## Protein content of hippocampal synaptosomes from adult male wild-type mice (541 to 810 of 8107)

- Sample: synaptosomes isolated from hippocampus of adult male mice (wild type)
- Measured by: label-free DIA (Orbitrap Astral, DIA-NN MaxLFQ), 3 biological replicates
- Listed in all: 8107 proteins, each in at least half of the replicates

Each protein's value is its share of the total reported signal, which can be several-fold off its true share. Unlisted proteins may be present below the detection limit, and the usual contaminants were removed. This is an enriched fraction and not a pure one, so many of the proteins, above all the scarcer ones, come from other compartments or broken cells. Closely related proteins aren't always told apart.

symbol	name	abundance (ppm)	known location
Nt5dc3	5'-nucleotidase domain-containing protein 3	270	
Pdxk	Pyridoxal kinase	270	cytoplasm and cytosol
Phyhip	Phytanoyl-CoA hydroxylase-interacting protein	270	
Ctnna2	Catenin alpha-2	270	cell membrane and cytoplasm
Ak4	Adenylate kinase 4, mitochondrial	270	mitochondrion
Cand1	Cullin-associated NEDD8-dissociated protein 1	270	cytoplasm and nucleus
H2bc23		270	
Gdap1	Ganglioside-induced differentiation-associated protein 1	260	mitochondrion and cytoplasm
Ndufb6	NADH dehydrogenase [ubiquinone] 1 beta subcomplex subunit 6	260	mitochondrion
Calb1	Calbindin	260	
Cd200	OX-2 membrane glycoprotein	260	cell membrane
Eif4a2	Eukaryotic initiation factor 4A-II	260	
Mapre2	Microtubule-associated protein RP/EB family member 2	260	cytoplasm and cytoskeleton
Tpm1	Tropomyosin alpha-1 chain	260	cytoplasm and cytoskeleton
Gdap1l1	Ganglioside-induced differentiation-associated protein 1-like 1	260	
Rps16	Small ribosomal subunit protein uS9	260	cytoplasm and nucleus
Cct2	T-complex protein 1 subunit beta	260	cytoplasm
Cox7a2	Cytochrome c oxidase subunit 7A2, mitochondrial	260	mitochondrion
Cct3	T-complex protein 1 subunit gamma	260	cytoplasm
Arpc5	Actin-related protein 2/3 complex subunit 5	260	cytoplasm and cytoskeleton
Plcb1	1-phosphatidylinositol 4,5-bisphosphate phosphodiesterase beta-1	260	nucleus and cytoplasm
Flot1	Flotillin-1	260	cell membrane and endosome
Ncan	Neurocan core protein	260	secreted
Phyhipl	Phytanoyl-CoA hydroxylase-interacting protein-like	260	
Pde2a	cGMP-dependent 3',5'-cyclic phosphodiesterase	260	cytoplasm and mitochondrion
Coro1c	Coronin-1C	260	cell membrane and cell projection
Clta	Clathrin light chain A	260	cytoplasmic vesicle membrane and membrane
Lin7c	Protein lin-7 homolog C	260	cell membrane and basolateral cell membrane
Ezr	Ezrin	260	apical cell membrane and cell projection
Gng12	Guanine nucleotide-binding protein G(I)/G(S)/G(O) subunit gamma-12	260	cell membrane
Stum	Protein stum homolog	260	membrane
Rps4x	Small ribosomal subunit protein eS4	260	cytoplasm and nucleus
Cplx2	Complexin-2	260	cytoplasm and cytosol
Clybl	Citramalyl-CoA lyase, mitochondrial	250	mitochondrion
Gpc1	Glypican-1	250	cell membrane and endosome
Mtch1	Mitochondrial carrier homolog 1	250	mitochondrion
Acsl6	Long-chain-fatty-acid--CoA ligase 6	250	mitochondrion and peroxisome
Actr1b	Beta-centractin	250	cytoplasm and cytoskeleton
Cadm1	Cell adhesion molecule 1	250	cell membrane and synaptic cell membrane
Mapre3	Microtubule-associated protein RP/EB family member 3	250	cytoplasm and cytoskeleton
Icam5	Intercellular adhesion molecule 5	250	membrane
Grin1	Glutamate receptor ionotropic, NMDA 1	250	cell membrane and postsynaptic cell membrane
Sirt3	NAD-dependent protein deacetylase sirtuin-3	250	mitochondrion and cytoplasm
Commd7	COMM domain-containing protein 7	250	cytoplasmic vesicle
Kcnab2	Voltage-gated potassium channel subunit beta-2	250	cytoplasm and membrane
Epb41l1	Band 4.1-like protein 1	250	cytoplasm and cytoskeleton
Cit	Citron Rho-interacting kinase	250	cytoplasm
Rab11fip2	Rab11 family-interacting protein 2	250	cell membrane and recycling endosome membrane
Cct5	T-complex protein 1 subunit epsilon	250	cytoplasm and cytoskeleton
Slc4a10	Sodium-driven chloride bicarbonate exchanger	250	basolateral cell membrane and apical cell membrane
Kit	Mast/stem cell growth factor receptor Kit	250	cell membrane and cytoplasm
Pgrmc1	Membrane-associated progesterone receptor component 1	250	microsome membrane and endoplasmic reticulum
Sfxn1	Sideroflexin-1	240	mitochondrion
Rpl27a	Large ribosomal subunit protein uL15	240	cytoplasm
Rps2	Small ribosomal subunit protein uS5	240	cytoplasm and nucleus
Dmxl2	DmX-like protein 2	240	cytoplasmic vesicle and secretory vesicle
Cct7	T-complex protein 1 subunit eta	240	cytoplasm
Vapb	Vesicle-associated membrane protein-associated protein B	240	endoplasmic reticulum
Pcmt1	Protein-L-isoaspartate(D-aspartate) O-methyltransferase	240	cytoplasm and cytosol
Cyrib	CYFIP-related Rac1 interactor B	240	membrane and mitochondrion
Mobp	Myelin-associated oligodendrocyte basic protein	240	cytoplasm and perinuclear region
Pdhx	Pyruvate dehydrogenase protein X component, mitochondrial	240	mitochondrion
Rpl18	Large ribosomal subunit protein eL18	240	cytoplasm and cytosol
Idh2	Isocitrate dehydrogenase [NADP], mitochondrial	240	mitochondrion
Mtcl3	Microtubule cross-linking factor 3	240	membrane
Rpl6	Large ribosomal subunit protein eL6	240	cytoplasm and cytosol
Baiap2	BAR/IMD domain-containing adapter protein 2	240	cytoplasm and membrane
Nme1nme2		240	
Ncs1	Neuronal calcium sensor 1	240	Golgi and postsynaptic density
Ppib	Peptidyl-prolyl cis-trans isomerase B	240	endoplasmic reticulum and melanosome
Ndufa7	NADH dehydrogenase [ubiquinone] 1 alpha subcomplex subunit 7	240	mitochondrion
Ctsb	Cathepsin B	240	lysosome and melanosome
Ppp3cb	Serine/threonine-protein phosphatase 2B catalytic subunit beta isoform	240	cytoplasm
Abi1	Abl interactor 1	240	cytoplasm and nucleus
Rpl8	Large ribosomal subunit protein uL2	230	cytoplasm
Phgdh	D-3-phosphoglycerate dehydrogenase	230	
Unc5c	Netrin receptor UNC5C	230	cell membrane and cell surface
Atl1	Atlastin-1	230	endoplasmic reticulum and Golgi
Rps20	Small ribosomal subunit protein uS10	230	cytoplasm
Rab1b	Ras-related protein Rab-1B	230	cytoplasm and membrane
Tpm3	Tropomyosin alpha-3 chain	230	cytoplasm and cytoskeleton
Acsl4	Long-chain-fatty-acid--CoA ligase 4	230	mitochondrion and peroxisome
Tspan13	Tetraspanin-13	230	membrane
Gmfb	Glia maturation factor beta	230	
Necap1	Adaptin ear-binding coat-associated protein 1	230	cytoplasmic vesicle and clathrin-coated vesicle membrane
Rps8	Small ribosomal subunit protein eS8	230	cytoplasm and membrane
Clpp	ATP-dependent Clp protease proteolytic subunit, mitochondrial	230	mitochondrion
Abhd10	Palmitoyl-protein thioesterase ABHD10, mitochondrial	230	mitochondrion
Atp8a1	Phospholipid-transporting ATPase IA	230	cytoplasmic vesicle and secretory vesicle
Ndufb9	NADH dehydrogenase [ubiquinone] 1 beta subcomplex subunit 9	230	mitochondrion
Rab35	Ras-related protein Rab-35	230	cell membrane and membrane
Mcu	Calcium uniporter protein, mitochondrial	230	mitochondrion
Cd81	CD81 antigen	230	cell membrane and basolateral cell membrane
Prkacb	cAMP-dependent protein kinase catalytic subunit beta	220	cytoplasm and cell membrane
Nrxn2		220	
Bsn	Protein bassoon	220	cytoplasm and presynaptic active zone
Arpc5l	Actin-related protein 2/3 complex subunit 5-like protein	220	cytoplasm and cytoskeleton
Rab5a	Ras-related protein Rab-5A	220	cell membrane and early endosome membrane
Stxbp5l	Syntaxin-binding protein 5-like	220	cytoplasm and cell membrane
Hepacam	Hepatic and glial cell adhesion molecule	220	cytoplasm and cell membrane
Dpysl5	Dihydropyrimidinase-related protein 5	220	cytoplasm
Rps3	Small ribosomal subunit protein uS3	220	cytoplasm and nucleus
Myh10	Myosin-10	220	cell projection and lamellipodium
Cpq	Carboxypeptidase Q	220	endoplasmic reticulum and Golgi
Flot2	Flotillin-2	220	cell membrane and membrane
Ppm1e	Protein phosphatase 1E	220	nucleus and cytoplasm
Chchd3	MICOS complex subunit Mic19	220	mitochondrion and cytoplasm
Glo1	Lactoylglutathione lyase	220	
Map4	Microtubule-associated protein 4	210	cytoplasm and cytoskeleton
Cap2	Adenylyl cyclase-associated protein 2	210	cell membrane
Samm50	Sorting and assembly machinery component 50 homolog	210	mitochondrion and cytoplasm
Myo5a	Unconventional myosin-Va	210	
Txn	Thioredoxin	210	nucleus and cytoplasm
Pdia6	Protein disulfide-isomerase A6	210	endoplasmic reticulum and cell membrane
Hras	GTPase HRas	210	cell membrane and Golgi
Hnrnpk	Heterogeneous nuclear ribonucleoprotein K	210	cytoplasm and nucleus
Gltp	Glycolipid transfer protein	210	cytoplasm
Rack1	Small ribosomal subunit protein RACK1	210	cell membrane and cytoplasm
Kctd12	BTB/POZ domain-containing protein KCTD12	210	presynaptic cell membrane and postsynaptic cell membrane
Lancl2	LanC-like protein 2	210	nucleus and cytoplasm
P4hb	Protein disulfide-isomerase	210	endoplasmic reticulum and melanosome
Dnaja1	DnaJ homolog subfamily A member 1	210	membrane and cytoplasm
Bphl	Serine hydrolase BPHL	210	mitochondrion
Cpe	Carboxypeptidase E	210	cytoplasmic vesicle and secretory vesicle
Fis1	Mitochondrial fission 1 protein	210	mitochondrion and peroxisome
Skp1	S-phase kinase-associated protein 1	210	
Rps9	Small ribosomal subunit protein uS4	210	cytoplasm and nucleus
Eci1	Enoyl-CoA delta isomerase 1, mitochondrial	210	mitochondrion
Pakap	PALM2-AKAP2 fusion protein	210	apical cell membrane
Dbi	Acyl-CoA-binding protein	210	endoplasmic reticulum and Golgi
Alb	Albumin	200	secreted
Nlgn2	Neuroligin-2	200	cell membrane and postsynaptic cell membrane
Ndufs5	NADH dehydrogenase [ubiquinone] iron-sulfur protein 5	200	mitochondrion
Cds2	Phosphatidate cytidylyltransferase 2	200	endoplasmic reticulum
Prrt1	Proline-rich transmembrane protein 1	200	cell membrane and synapse
Cacna2d1	Voltage-dependent calcium channel subunit alpha-2/delta-1	200	membrane and cell membrane
Slc1a4	Neutral amino acid transporter A	200	membrane and melanosome
Rab3b	Ras-related protein Rab-3B	200	cell membrane and Golgi
Eef1b	Elongation factor 1-beta	200	
Sh3glb2	Endophilin-B2	200	cytoplasm
Kcnip2	A-type potassium channel modulatory protein KCNIP2	200	cell membrane
Rps13	Small ribosomal subunit protein uS15	200	cytoplasm and nucleus
Ivd	Isovaleryl-CoA dehydrogenase, mitochondrial	200	mitochondrion
Gfap	Glial fibrillary acidic protein	200	cytoplasm
Ehd3	EH domain-containing protein 3	200	recycling endosome membrane and cell membrane
Nceh1	Neutral cholesterol ester hydrolase 1	200	cell membrane and microsome
Rgs7	Regulator of G-protein signaling 7	200	cytoplasm and cytosol
Synpo	Synaptopodin	200	cytoplasm and cytoskeleton
Hibadh	3-hydroxyisobutyrate dehydrogenase, mitochondrial	200	mitochondrion
Rpl7	Large ribosomal subunit protein uL30	200	cytoplasm
Rps6	Small ribosomal subunit protein eS6	200	cytoplasm and nucleus
Homer2	Homer protein homolog 2	200	cytoplasm and cell membrane
Cntnap1	Contactin-associated protein 1	190	membrane and cell junction
Rpl12	Large ribosomal subunit protein uL11	190	cytoplasm
Pip5k1c	Phosphatidylinositol 4-phosphate 5-kinase type-1 gamma	190	cell membrane and endomembrane system
Dync1li1	Cytoplasmic dynein 1 light intermediate chain 1	190	cytoplasm and chromosome
Anxa5	Annexin A5	190	
Cox7c	Cytochrome c oxidase subunit 7C, mitochondrial	190	mitochondrion
Pcbp2	Poly(rC)-binding protein 2	190	nucleus and cytoplasm
Dpysl4	Dihydropyrimidinase-related protein 4	190	cytoplasm
Rplp1	Large ribosomal subunit protein P1	190	
Vps35	Vacuolar protein sorting-associated protein 35	190	cytoplasm and membrane
Pacs1	Phosphofurin acidic cluster sorting protein 1	190	Golgi
Map1lc3b	Microtubule-associated protein 1 light chain 3 beta	190	cytoplasmic vesicle and autophagosome membrane
Pcdh1		190	
Tpt1	Translationally-controlled tumor protein	190	cytoplasm
Lxn	Latexin	190	cytoplasm
Rps15	Small ribosomal subunit protein uS19	190	cytoplasm
Ube2l3	Ubiquitin-conjugating enzyme E2 L3	190	nucleus and cytoplasm
Mocs3	Adenylyltransferase and sulfurtransferase MOCS3	190	cytoplasm and cytosol
Eif5a	Eukaryotic translation initiation factor 5A-1	190	cytoplasm and nucleus
Rps3a	Small ribosomal subunit protein eS1	190	cytoplasm and nucleus
Pafah1b1	Platelet-activating factor acetylhydrolase IB subunit beta	190	cytoplasm and cytoskeleton
Rpl21	Large ribosomal subunit protein eL21	190	cytoplasm and cytosol
Hacd3	Very-long-chain (3R)-3-hydroxyacyl-CoA dehydratase 3	190	endoplasmic reticulum
Rab39b	Ras-related protein Rab-39B	190	cell membrane and cytoplasmic vesicle membrane
Rps25	Small ribosomal subunit protein eS25	190	cytoplasm
Oxr1	Oxidation resistance protein 1	190	mitochondrion and nucleus
Fabp3	Fatty acid-binding protein, heart	190	cytoplasm
Cpt2	Carnitine O-palmitoyltransferase 2, mitochondrial	190	mitochondrion
Rpl3	Large ribosomal subunit protein uL3	190	nucleus and nucleolus
Tst	Thiosulfate sulfurtransferase	180	mitochondrion
Nlgn3	Neuroligin-3	180	cell membrane and synapse
Ctnna1	Catenin alpha-1	180	cytoplasm and cytoskeleton
Hibch	3-hydroxyisobutyryl-CoA hydrolase, mitochondrial	180	mitochondrion
Grin2b	Glutamate receptor ionotropic, NMDA 2B	180	cell membrane and postsynaptic cell membrane
Rpl10a	Large ribosomal subunit protein uL1	180	cytoplasm
Gabra1	Gamma-aminobutyric acid receptor subunit alpha-1	180	postsynaptic cell membrane and cell membrane
Ppp2r5e	Serine/threonine-protein phosphatase 2A 56 kDa regulatory subunit epsilon isoform	180	cytoplasm
Iqsec1	IQ motif and SEC7 domain-containing protein 1	180	cytoplasm and nucleus
Alcam	CD166 antigen	180	cell membrane and cell projection
Rplp0	Large ribosomal subunit protein uL10	180	nucleus and cytoplasm
Tmem11	Transmembrane protein 11, mitochondrial	180	mitochondrion
Tcp1	T-complex protein 1 subunit alpha	180	cytoplasm and cytosol
Cttn	Src substrate cortactin	180	cytoplasm and cytoskeleton
Lrrtm4	Leucine-rich repeat transmembrane neuronal protein 4	180	cell membrane and postsynaptic cell membrane
Ola1	Obg-like ATPase 1	180	cytoplasm and nucleus
Dnajc6	Auxilin	180	cytoplasmic vesicle and clathrin-coated vesicle
Mpc1	Mitochondrial pyruvate carrier 1	180	mitochondrion
Dlg3	Disks large homolog 3	180	
H4c1	Histone H4	180	nucleus and chromosome
Eloc	Elongin-C	180	nucleus
Ndrg3	Protein NDRG3	180	
Abi2	Abl interactor 2	180	cell projection and lamellipodium
Usp5	Ubiquitin carboxyl-terminal hydrolase 5	180	cytoplasm and stress granule
Erc2	ERC protein 2	180	cytoplasm and synapse
Gpd1	Glycerol-3-phosphate dehydrogenase [NAD(+)], cytoplasmic	180	cytoplasm
Tomm22	Mitochondrial import receptor subunit TOM22 homolog	180	mitochondrion
Rpl23a	Large ribosomal subunit protein uL23	180	cytoplasm and nucleus
Pmpca	Mitochondrial-processing peptidase subunit alpha	180	mitochondrion
Rps24	Small ribosomal subunit protein eS24	180	cytoplasm and nucleus
Slc6a17	Sodium-dependent neutral amino acid transporter SLC6A17	180	cytoplasmic vesicle and secretory vesicle
Me1	NADP-dependent malic enzyme	180	cytoplasm
Pcbp1	Poly(rC)-binding protein 1	180	nucleus and cytoplasm
Mtx1	Metaxin-1	180	mitochondrion
Pea15	Astrocytic phosphoprotein PEA-15	180	cytoplasm
Camk2g	Calcium/calmodulin-dependent protein kinase type II subunit gamma	180	sarcoplasmic reticulum membrane
Epha4	Ephrin type-A receptor 4	180	cell membrane and cell projection
Sncg	Gamma-synuclein	180	cytoplasm and perinuclear region
Prkca	Protein kinase C alpha type	180	cytoplasm and cell membrane
Pccb	Propionyl-CoA carboxylase beta chain, mitochondrial	180	mitochondrion
Ehd1	EH domain-containing protein 1	180	recycling endosome membrane and early endosome membrane
Ndufa5	NADH dehydrogenase [ubiquinone] 1 alpha subcomplex subunit 5	180	mitochondrion
Mgll	Monoglyceride lipase	170	cytoplasm and cytosol
Ndufa11	NADH dehydrogenase [ubiquinone] 1 alpha subcomplex subunit 11	170	mitochondrion
Pabpc1	Polyadenylate-binding protein 1	170	cytoplasm and stress granule
Oat	Ornithine aminotransferase, mitochondrial	170	mitochondrion
Nrcam	Neuronal cell adhesion molecule	170	cell membrane and cell projection
Cyb5r3	NADH-cytochrome b5 reductase 3	170	endoplasmic reticulum and mitochondrion
P2ry12	P2Y purinoceptor 12	170	cell membrane
Sacm1l	Phosphatidylinositol-3-phosphatase SAC1	170	endoplasmic reticulum and Golgi
Ganab	Neutral alpha-glucosidase AB	170	endoplasmic reticulum and Golgi
Ubxn6	UBX domain-containing protein 6	170	cytoplasm and cytosol
Fxyd7	FXYD domain-containing ion transport regulator 7	170	cell membrane
Actr3b	Actin-related protein 3B	170	cytoplasm and cytoskeleton
Gria3	Glutamate receptor 3	170	cell membrane and postsynaptic cell membrane
Slc32a1	Vesicular inhibitory amino acid transporter	170	cytoplasmic vesicle membrane and presynapse
Ndufa3	NADH dehydrogenase [ubiquinone] 1 alpha subcomplex subunit 3	170	mitochondrion
Nherf1	Na(+)/H(+) exchange regulatory cofactor NHE-RF1	170	cytoplasm and apical cell membrane
Cotl1	Coactosin-like protein	170	cytoplasm and cytoskeleton
Snap47	Synaptosomal-associated protein 47	170	endomembrane system and cytoplasm
Arhgap1	Rho GTPase-activating protein 1	170	cytoplasm
Naxe	NAD(P)H-hydrate epimerase	170	mitochondrion and secreted
Hccs	Holocytochrome c-type synthase	170	mitochondrion and membrane
Ppp1cb	Serine/threonine-protein phosphatase PP1-beta catalytic subunit	170	cytoplasm and nucleus
Cdipt	CDP-diacylglycerol--inositol 3-phosphatidyltransferase	170	endoplasmic reticulum and cell membrane
Plec	Plectin	170	cytoplasm and cytoskeleton
Maoa	Amine oxidase [flavin-containing] A	170	mitochondrion
Prxl2a	Peroxiredoxin-like 2A	170	cytoplasm and secreted
Marcks	Myristoylated alanine-rich C-kinase substrate	170	cell membrane and cytoplasm
Psma6	Proteasome subunit alpha type-6	170	cytoplasm and nucleus
Pdxp	Chronophin	170	cytoplasm and cytosol
Mtarc2	Mitochondrial amidoxime reducing component 2	170	mitochondrion and peroxisome
Abr	Active breakpoint cluster region-related protein	170	cell projection and dendritic spine
Mink1	Misshapen-like kinase 1	170	cytoplasm and postsynaptic density
Cadm4	Cell adhesion molecule 4	170	membrane
Dnm3	Dynamin-3	170	cytoplasm and cytoskeleton
Npepps	Puromycin-sensitive aminopeptidase	170	cytoplasm and cytosol
H3c1	Histone H3.1	170	nucleus and chromosome
Hspa4l	Heat shock 70 kDa protein 4L	170	cytoplasm and nucleus
Rpl5	Large ribosomal subunit protein uL18	160	cytoplasm and nucleus
Ube2d2	Ubiquitin-conjugating enzyme E2 D2	160	
Phf24	PHD finger protein 24	160	
Ncam2	Neural cell adhesion molecule 2	160	cell membrane
Rpn1	Dolichyl-diphosphooligosaccharide--protein glycosyltransferase subunit 1	160	endoplasmic reticulum
Eif4g1	Eukaryotic translation initiation factor 4 gamma 1	160	cytoplasm and nucleus
Cbr1	Carbonyl reductase [NADPH] 1	160	cytoplasm
Rpl29	Large ribosomal subunit protein eL29	160	cytoplasm
Kpnb1	Importin subunit beta-1	160	cytoplasm and nucleus
Pld3	5'-3' exonuclease PLD3	160	endoplasmic reticulum and lysosome